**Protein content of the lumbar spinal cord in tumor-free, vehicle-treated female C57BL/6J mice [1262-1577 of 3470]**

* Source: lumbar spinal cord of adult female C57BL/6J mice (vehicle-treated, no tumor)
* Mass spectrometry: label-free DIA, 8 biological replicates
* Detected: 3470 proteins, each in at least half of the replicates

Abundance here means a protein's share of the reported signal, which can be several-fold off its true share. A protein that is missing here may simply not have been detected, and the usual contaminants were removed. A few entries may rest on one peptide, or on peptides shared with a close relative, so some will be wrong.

Acy1 (Aminoacylase-1): 64 ppm; Clu (Clusterin): 64 ppm; Psmd1 (26S proteasome non-ATPase regulatory subunit 1): 64 ppm; Srrm2 (Serine/arginine repetitive matrix protein 2): 64 ppm; Pgrmc1 (Membrane-associated progesterone receptor component 1): 64 ppm; Nudt10/Nudt11 (Diphosphoinositol polyphosphate phosphohydrolase 3-alpha): 64 ppm; Mapk8ip3 (C-Jun-amino-terminal kinase-interacting protein 3): 64 ppm; Ppp1ca (Serine/threonine-protein phosphatase PP1-alpha catalytic subunit): 64 ppm; Rab21 (Ras-related protein Rab-21): 64 ppm; Rbm39 (RNA-binding protein 39): 64 ppm; Gart (Trifunctional purine biosynthetic protein adenosine-3): 64 ppm; Rbbp9 (Serine hydrolase RBBP9): 63 ppm; Hmox2 (Heme oxygenase 2): 63 ppm; Csnk2b (Casein kinase II subunit beta): 63 ppm; Mrpl12 (Large ribosomal subunit protein bL12m): 63 ppm; Eif5 (Eukaryotic translation initiation factor 5): 63 ppm; Rab8b (Ras-related protein Rab-8B): 63 ppm; Col15a1 (Collagen alpha-1(XV) chain): 63 ppm; Ighm (Immunoglobulin heavy constant mu): 63 ppm; Rabggta (Geranylgeranyl transferase type-2 subunit alpha): 63 ppm; Vps29 (Vacuolar protein sorting-associated protein 29): 63 ppm; Kpna3 (Importin subunit alpha-4): 63 ppm; Prxl2b (Prostamide/prostaglandin F synthase): 63 ppm; Fabp1 (Fatty acid-binding protein, liver): 63 ppm; Tars1 (Threonine--tRNA ligase 1, cytoplasmic): 63 ppm; Cnn3 (Calponin-3): 63 ppm; Cnpy2 (Protein canopy homolog 2): 63 ppm; Scp2 (Sterol carrier protein 2): 63 ppm.
Mpi (Mannose-6-phosphate isomerase): 63 ppm; E2f3 (Transcription factor E2F3): 62 ppm; Rps23 (Small ribosomal subunit protein uS12): 62 ppm; Cdv3 (Protein CDV3): 62 ppm; Pfdn6 (Prefoldin subunit 6): 62 ppm; Q91V76 (Ester hydrolase C11orf54 homolog): 62 ppm; Gnb5 (Guanine nucleotide-binding protein subunit beta-5): 62 ppm; Ndufb7 (NADH dehydrogenase [ubiquinone] 1 beta subcomplex subunit 7): 62 ppm; Septin9 (Septin-9): 62 ppm; Aacs (Acetoacetyl-CoA synthetase): 62 ppm; Tigar (Fructose-2,6-bisphosphatase TIGAR): 62 ppm; Anp32b (Acidic leucine-rich nuclear phosphoprotein 32 family member B): 62 ppm; Praf2 (PRA1 family protein 2): 62 ppm; Appl2 (DCC-interacting protein 13-beta): 62 ppm; Rock2 (Rho-associated protein kinase 2): 61 ppm; Snap47 (Synaptosomal-associated protein 47): 61 ppm; Atxn10 (Ataxin-10): 61 ppm; Serbp1 (SERPINE1 mRNA-binding protein 1): 61 ppm; Dpysl4 (Dihydropyrimidinase-related protein 4): 61 ppm; Mien1 (Migration and invasion enhancer 1): 61 ppm; Uba6 (Ubiquitin-like modifier-activating enzyme 6): 61 ppm; Epdr1 (Mammalian ependymin-related protein 1): 61 ppm; Hnrnpa0 (Heterogeneous nuclear ribonucleoprotein A0): 61 ppm; Faf1 (FAS-associated factor 1): 61 ppm; Arpc5 (Actin-related protein 2/3 complex subunit 5): 61 ppm; Prxl2a (Peroxiredoxin-like 2A): 60 ppm; Cyb5r3 (NADH-cytochrome b5 reductase 3): 60 ppm; Rpl36 (Large ribosomal subunit protein eL36): 60 ppm.
Psmd6 (26S proteasome non-ATPase regulatory subunit 6): 60 ppm; Lsm6 (U6 snRNA-associated Sm-like protein LSm6): 60 ppm; Synrg (Synergin gamma): 60 ppm; Eea1 (Early endosome antigen 1): 60 ppm; Clip2 (CAP-Gly domain-containing linker protein 2): 60 ppm; Chchd3 (MICOS complex subunit Mic19): 60 ppm; Tagln2 (Transgelin-2): 60 ppm; Eif3b (Eukaryotic translation initiation factor 3 subunit B): 60 ppm; Sf3b2 (Splicing factor 3B subunit 2): 59 ppm; Eif6 (Eukaryotic translation initiation factor 6): 59 ppm; Arf6 (ADP-ribosylation factor 6): 59 ppm; Tsr2 (Pre-rRNA-processing protein TSR2 homolog): 59 ppm; Lama1 (Laminin subunit alpha-1): 59 ppm; Stx1a (Syntaxin-1A): 59 ppm; Psph (Phosphoserine phosphatase): 59 ppm; Strap (Serine-threonine kinase receptor-associated protein): 59 ppm; Chchd2 (Coiled-coil-helix-coiled-coil-helix domain-containing protein 2): 59 ppm; Sorbs1 (Sorbin and SH3 domain-containing protein 1): 59 ppm; Cp (Ceruloplasmin): 59 ppm; Hacd3 (Very-long-chain (3R)-3-hydroxyacyl-CoA dehydratase 3): 59 ppm; Cyc1 (Cytochrome c1, heme protein, mitochondrial): 59 ppm; Brk1 (Protein BRICK1): 59 ppm; Rps19 (Small ribosomal subunit protein eS19): 59 ppm; Scamp3 (Secretory carrier-associated membrane protein 3): 59 ppm; Map7d2 (MAP7 domain-containing protein 2): 59 ppm; Dnajb2 (DnaJ homolog subfamily B member 2): 59 ppm; Chordc1 (Cysteine and histidine-rich domain-containing protein 1): 59 ppm; Msrb2 (Methionine-R-sulfoxide reductase B2, mitochondrial): 58 ppm.
Rab6b (Ras-related protein Rab-6B): 58 ppm; Mthfd1l (Monofunctional C1-tetrahydrofolate synthase, mitochondrial): 58 ppm; Rab3c (Ras-related protein Rab-3C): 58 ppm; Ndufb10 (NADH dehydrogenase [ubiquinone] 1 beta subcomplex subunit 10): 58 ppm; Uggt1 (UDP-glucose:glycoprotein glucosyltransferase 1): 58 ppm; Psmd7 (26S proteasome non-ATPase regulatory subunit 7): 58 ppm; Rhog (Rho-related GTP-binding protein RhoG): 58 ppm; Arl8b (ADP-ribosylation factor-like protein 8B): 58 ppm; Lynx1 (Ly-6/neurotoxin-like protein 1): 58 ppm; Fahd1 (Oxaloacetate tautomerase FAHD1, mitochondrial): 58 ppm; Cfd (Complement factor D): 58 ppm; Pabpn1 (Polyadenylate-binding protein 2): 58 ppm; Ebp (3-beta-hydroxysteroid-Delta(8),Delta(7)-isomerase): 58 ppm; Hnrnpm (Heterogeneous nuclear ribonucleoprotein M): 58 ppm; Urod (Uroporphyrinogen decarboxylase): 58 ppm; Ostf1 (Osteoclast-stimulating factor 1): 58 ppm; Gabarapl2 (Gamma-aminobutyric acid receptor-associated protein-like 2): 57 ppm; Hlcs (Biotin--protein ligase): 57 ppm; Serpina3m (Serine protease inhibitor A3M): 57 ppm; Ube2r2 (Ubiquitin-conjugating enzyme E2 R2): 57 ppm; Cul1 (Cullin-1): 57 ppm; Fth1 (Ferritin heavy chain): 57 ppm; Prkacb (cAMP-dependent protein kinase catalytic subunit beta): 57 ppm; Ubqln2 (Ubiquilin-2): 57 ppm; Pfdn5 (Prefoldin subunit 5): 57 ppm; Prune1 (Exopolyphosphatase PRUNE1): 57 ppm; Ddx6 (Probable ATP-dependent RNA helicase DDX6): 57 ppm; Ddx19a (ATP-dependent RNA helicase DDX19A): 57 ppm.
H2ac4/H2ac6/H2ac7/… (Histone H2A type 1-B): 57 ppm; Aarsd1 (Alanyl-tRNA editing protein Aarsd1): 57 ppm; Nol3 (Nucleolar protein 3): 56 ppm; Sec31a (Protein transport protein Sec31A): 56 ppm; Ube2z (Ubiquitin-conjugating enzyme E2 Z): 56 ppm; Ptprd (Receptor-type tyrosine-protein phosphatase delta): 56 ppm; Kctd12 (BTB/POZ domain-containing protein KCTD12): 56 ppm; Myef2 (Myelin expression factor 2): 56 ppm; Cpe (Carboxypeptidase E): 56 ppm; Pitpnc1 (Cytoplasmic phosphatidylinositol transfer protein 1): 56 ppm; Nipsnap3b (Protein NipSnap homolog 3B): 56 ppm; Spag9 (C-Jun-amino-terminal kinase-interacting protein 4): 56 ppm; Atcay (Caytaxin): 56 ppm; Wbp2 (WW domain-binding protein 2): 56 ppm; Cavin1 (Caveolae-associated protein 1): 56 ppm; Puf60 (Poly(U)-binding-splicing factor PUF60): 56 ppm; Snd1 (Staphylococcal nuclease domain-containing protein 1): 56 ppm; Rpl5 (Large ribosomal subunit protein uL18): 56 ppm; Pgm5 (Phosphoglucomutase-like protein 5): 56 ppm; Kars1 (Lysine--tRNA ligase): 55 ppm; Caprin1 (Caprin-1): 55 ppm; Snrpf (Small nuclear ribonucleoprotein F): 55 ppm; Acy3 (N-acyl-aromatic-L-amino acid amidohydrolase (carboxylate-forming)): 55 ppm; Hibch (3-hydroxyisobutyryl-CoA hydrolase, mitochondrial): 55 ppm; Zyx (Zyxin): 55 ppm; Tra2b (Transformer-2 protein homolog beta): 55 ppm; Ndufaf2 (NADH dehydrogenase [ubiquinone] 1 alpha subcomplex assembly factor 2): 55 ppm; Hsd17b12 (Very-long-chain 3-oxoacyl-CoA reductase): 55 ppm.
Alad (Delta-aminolevulinic acid dehydratase): 55 ppm; Snu13 (NHP2-like protein 1): 55 ppm; Ipo7 (Importin-7): 55 ppm; Grcc10 (Protein C10): 55 ppm; Akr1b8 (Aldose reductase-related protein 2): 55 ppm; Npm1 (Nucleophosmin): 55 ppm; Hdlbp (Vigilin): 55 ppm; Ntm (Neurotrimin): 55 ppm; Synj2bp (Synaptojanin-2-binding protein): 54 ppm; Tmx4 (Thioredoxin-related transmembrane protein 4): 54 ppm; Lztfl1 (Leucine zipper transcription factor-like protein 1): 54 ppm; Atp5mk (ATP synthase F(0) complex subunit k, mitochondrial): 54 ppm; Copb2 (Coatomer subunit beta'): 54 ppm; Fga (Fibrinogen alpha chain): 54 ppm; Eif3l (Eukaryotic translation initiation factor 3 subunit L): 54 ppm; Agpat3 (1-acyl-sn-glycerol-3-phosphate acyltransferase gamma): 54 ppm; Adprh (ADP-ribosylhydrolase ARH1): 54 ppm; Slc4a1 (Band 3 anion transport protein): 54 ppm; Eri3 (ERI1 exoribonuclease 3): 54 ppm; Lmnb2 (Lamin-B2): 54 ppm; Ruvbl2 (RuvB-like 2): 54 ppm; Pmp2 (Myelin P2 protein): 54 ppm; Hsd17b8 ((3R)-3-hydroxyacyl-CoA dehydrogenase): 54 ppm; Gna13 (Guanine nucleotide-binding protein subunit alpha-13): 54 ppm; Dcn (Decorin): 54 ppm; Mug1 (Murinoglobulin-1): 54 ppm; Tbcd (Tubulin-specific chaperone D): 54 ppm; Prune2 (Protein prune homolog 2): 54 ppm.
Cps1 (Carbamoyl-phosphate synthase [ammonia], mitochondrial): 53 ppm; Phospho1 (Phosphoethanolamine/phosphocholine phosphatase): 53 ppm; Lamp1 (Lysosome-associated membrane glycoprotein 1): 53 ppm; Grk2 (Beta-adrenergic receptor kinase 1): 53 ppm; Ube2v1 (Ubiquitin-conjugating enzyme E2 variant 1): 53 ppm; Eif3k (Eukaryotic translation initiation factor 3 subunit K): 53 ppm; Plcl1 (Inactive phospholipase C-like protein 1): 53 ppm; Psmd4 (26S proteasome non-ATPase regulatory subunit 4): 53 ppm; Rabl6 (Rab-like protein 6): 53 ppm; Psme1 (Proteasome activator complex subunit 1): 53 ppm; Cars1 (Cysteine--tRNA ligase, cytoplasmic): 53 ppm; Lonp1 (Lon protease homolog, mitochondrial): 53 ppm; Tpp1 (Tripeptidyl-peptidase 1): 53 ppm; Rbp1 (Retinol-binding protein 1): 53 ppm; Rpl28 (Large ribosomal subunit protein eL28): 53 ppm; Gfus (GDP-L-fucose synthase): 52 ppm; Ccdc93 (Coiled-coil domain-containing protein 93): 52 ppm; Cast (Calpastatin): 52 ppm; Eprs1 (Bifunctional glutamate/proline--tRNA ligase): 52 ppm; Hdac2 (Histone deacetylase 2): 52 ppm; Tceal5 (Transcription elongation factor A protein-like 5): 52 ppm; Fermt2 (Fermitin family homolog 2): 52 ppm; Farsa (Phenylalanine--tRNA ligase alpha subunit): 52 ppm; Enoph1 (Enolase-phosphatase E1): 52 ppm; Psip1 (PC4 and SFRS1-interacting protein): 52 ppm; Pef1 (Peflin): 52 ppm; Cmbl (Carboxymethylenebutenolidase homolog): 52 ppm; Pdxdc1 (Pyridoxal-dependent decarboxylase domain-containing protein 1): 52 ppm.
Cyfip1 (Cytoplasmic FMR1-interacting protein 1): 52 ppm; Ubl4a (Ubiquitin-like protein 4A): 52 ppm; Ddi2 (Protein DDI1 homolog 2): 51 ppm; Chl1 (Neural cell adhesion molecule L1-like protein): 51 ppm; Macf1 (Microtubule-actin cross-linking factor 1, isoforms 1/2/3/4): 51 ppm; Brox (BRO1 domain-containing protein BROX): 51 ppm; Lamtor5 (Ragulator complex protein LAMTOR5): 51 ppm; Fubp1 (Far upstream element-binding protein 1): 51 ppm; Fkbp3 (Peptidyl-prolyl cis-trans isomerase FKBP3): 51 ppm; Khdrbs1 (KH domain-containing, RNA-binding, signal transduction-associated protein 1): 51 ppm; Isca2 (Iron-sulfur cluster assembly 2 homolog, mitochondrial): 51 ppm; Slc6a17 (Sodium-dependent neutral amino acid transporter SLC6A17): 51 ppm; Rras2 (Ras-related protein R-Ras2): 51 ppm; Cox6c (Cytochrome c oxidase subunit 6C): 51 ppm; Mdp1 (Magnesium-dependent phosphatase 1): 51 ppm; Ampd3 (AMP deaminase 3): 51 ppm; Apmap (Adipocyte plasma membrane-associated protein): 51 ppm; Pmm1 (Phosphomannomutase 1): 51 ppm; Nrip2 (Nuclear receptor-interacting protein 2): 51 ppm; Them4 (Acyl-coenzyme A thioesterase THEM4): 51 ppm; Mark1 (Serine/threonine-protein kinase MARK1): 51 ppm; Shroom2 (Protein Shroom2): 51 ppm; Timm8b (Mitochondrial import inner membrane translocase subunit Tim8 B): 50 ppm; Rab35 (Ras-related protein Rab-35): 50 ppm; Srsf1 (Serine/arginine-rich splicing factor 1): 50 ppm; Sptb (Spectrin beta chain, erythrocytic): 50 ppm; Ptgr3 (Prostaglandin reductase-3): 50 ppm; Tab1 (TGF-beta-activated kinase 1 and MAP3K7-binding protein 1): 50 ppm.
Gnb4 (Guanine nucleotide-binding protein subunit beta-4): 50 ppm; Sccpdh (Saccharopine dehydrogenase-like oxidoreductase): 50 ppm; Kcnc3 (Voltage-gated potassium channel KCNC3): 50 ppm; Tgfbi (Transforming growth factor-beta-induced protein ig-h3): 50 ppm; Nedd4 (E3 ubiquitin-protein ligase NEDD4): 50 ppm; Txndc12 (Thioredoxin domain-containing protein 12): 50 ppm; Eif4a1 (Eukaryotic initiation factor 4A-I): 50 ppm; Clint1 (Clathrin interactor 1): 50 ppm; Anp32e (Acidic leucine-rich nuclear phosphoprotein 32 family member E): 49 ppm; Rps6ka2 (Ribosomal protein S6 kinase alpha-2): 49 ppm; Ak4 (Adenylate kinase 4, mitochondrial): 49 ppm; Fech (Ferrochelatase, mitochondrial): 49 ppm; Ubxn6 (UBX domain-containing protein 6): 49 ppm; Hapln4 (Hyaluronan and proteoglycan link protein 4): 49 ppm; Gpt (Alanine aminotransferase 1): 49 ppm; Uqcc1 (Ubiquinol-cytochrome c reductase complex assembly factor 1): 49 ppm; Fis1 (Mitochondrial fission 1 protein): 49 ppm; Pip4k2b (Phosphatidylinositol 5-phosphate 4-kinase type-2 beta): 49 ppm; Snx1 (Sorting nexin-1): 49 ppm; Mob4 (MOB-like protein phocein): 49 ppm; Carm1 (Histone-arginine methyltransferase CARM1): 49 ppm; Dnah1 (Dynein axonemal heavy chain 1): 48 ppm; S100a10 (Protein S100-A10): 48 ppm; Rnf14 (E3 ubiquitin-protein ligase RNF14): 48 ppm; Ephx1 (Epoxide hydrolase 1): 48 ppm; Hapln1 (Hyaluronan and proteoglycan link protein 1): 48 ppm; Arhgap44 (Rho GTPase-activating protein 44): 48 ppm; Xpnpep1 (Xaa-Pro aminopeptidase 1): 48 ppm.
Acad8 (Isobutyryl-CoA dehydrogenase, mitochondrial): 48 ppm; Stxbp6 (Syntaxin-binding protein 6): 48 ppm; Csad (Cysteine sulfinic acid decarboxylase): 48 ppm; Arl6ip1 (ADP-ribosylation factor-like protein 6-interacting protein 1): 48 ppm; Vbp1 (Prefoldin subunit 3): 48 ppm; Fxyd7 (FXYD domain-containing ion transport regulator 7): 48 ppm; Myl11 (Myosin regulatory light chain 11): 48 ppm; Rpl8 (Large ribosomal subunit protein uL2): 48 ppm; Mettl26 (Methyltransferase-like 26): 48 ppm; Tiprl (TIP41-like protein): 48 ppm; Dbndd2 (Dysbindin domain-containing protein 2): 48 ppm; Nampt (Nicotinamide phosphoribosyltransferase): 48 ppm; Mpst (3-mercaptopyruvate sulfurtransferase): 48 ppm; Lsm2 (U6 snRNA-associated Sm-like protein LSm2): 48 ppm; Trim3 (Tripartite motif-containing protein 3): 48 ppm; Tango2 (Transport and Golgi organization 2 homolog): 48 ppm; Tsc22d2 (TSC22 domain family protein 2): 48 ppm; Bgn (Biglycan): 48 ppm; Spart (Spartin): 48 ppm; Impdh2 (Inosine-5'-monophosphate dehydrogenase 2): 48 ppm; C1qb (Complement C1q subcomponent subunit B): 48 ppm; Bcam (Basal cell adhesion molecule): 48 ppm; Arrb1 (Beta-arrestin-1): 48 ppm; Denr (Density-regulated protein): 48 ppm; Marcks (Myristoylated alanine-rich C-kinase substrate): 48 ppm; Pdpr (Pyruvate dehydrogenase phosphatase regulatory subunit, mitochondrial): 48 ppm; Palld (Palladin): 47 ppm; Isg15 (Ubiquitin-like protein ISG15): 47 ppm.
Slc7a10 (Asc-type amino acid transporter 1): 47 ppm; Gng4 (Guanine nucleotide-binding protein G(I)/G(S)/G(O) subunit gamma-4): 47 ppm; Camkv (CaM kinase-like vesicle-associated protein): 47 ppm; Map7d1 (MAP7 domain-containing protein 1): 47 ppm; Kyat3 (Kynurenine--oxoglutarate transaminase 3): 47 ppm; Ezr (Ezrin): 47 ppm; Sv2c (Synaptic vesicle glycoprotein 2C): 47 ppm; Coasy (Bifunctional coenzyme A synthase): 47 ppm; Wipi2 (WD repeat domain phosphoinositide-interacting protein 2): 47 ppm; Ndufb2 (NADH dehydrogenase [ubiquinone] 1 beta subcomplex subunit 2, mitochondrial): 47 ppm; U2af2 (Splicing factor U2AF 65 kDa subunit): 47 ppm; Kctd8 (BTB/POZ domain-containing protein KCTD8): 47 ppm; Rab18 (Ras-related protein Rab-18): 47 ppm; Mmut (Methylmalonyl-CoA mutase, mitochondrial): 47 ppm; Dhrs4 (Dehydrogenase/reductase SDR family member 4): 47 ppm; Acaca (Acetyl-CoA carboxylase 1): 47 ppm; Sf3b3 (Splicing factor 3B subunit 3): 47 ppm; Tsnax (Translin-associated protein X): 47 ppm; Nt5c2 (Cytosolic purine 5'-nucleotidase): 47 ppm; Scg5 (Neuroendocrine protein 7B2): 47 ppm; Ppm1f (Protein phosphatase 1F): 47 ppm; Arpin (Arpin): 47 ppm; Ttyh1 (Protein tweety homolog 1): 47 ppm; Dlg2 (Disks large homolog 2): 47 ppm; Dlg4 (Disks large homolog 4): 47 ppm; Pa2g4 (Proliferation-associated protein 2G4): 46 ppm; Stxbp5 (Syntaxin-binding protein 5): 46 ppm; Acox3 (Peroxisomal acyl-coenzyme A oxidase 3): 46 ppm.
Flnc (Filamin-C): 46 ppm; Arhgap1 (Rho GTPase-activating protein 1): 46 ppm; C3 (Complement C3): 46 ppm; Rbfox2/Rbfox1 (RNA binding protein fox-1 homolog 2): 46 ppm; Necap2 (Adaptin ear-binding coat-associated protein 2): 46 ppm; V-AKT (AKT kinase-transforming protein): 46 ppm; Epn1 (Epsin-1): 46 ppm; Pspc1 (Paraspeckle component 1): 46 ppm.